TRM3 (Tripartite terminase subunit 3), Human cytomegalovirus [F5HCU8]

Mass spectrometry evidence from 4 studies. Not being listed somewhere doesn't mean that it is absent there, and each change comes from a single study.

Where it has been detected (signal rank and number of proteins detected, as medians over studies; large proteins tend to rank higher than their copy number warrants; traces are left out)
- HFFF2 cells (Homo sapiens with Human betaherpesvirus 5): #750 of 6800 (1 study)
- HFFF-TERT fibroblasts (Homo sapiens with Human betaherpesvirus 5): #1800 of 7800 (1 study)

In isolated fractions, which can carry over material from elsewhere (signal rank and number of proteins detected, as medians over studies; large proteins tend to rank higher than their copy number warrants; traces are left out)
- virions (Human betaherpesvirus 5 with Homo sapiens): #540 of 2300 (2 studies, 420 to 660)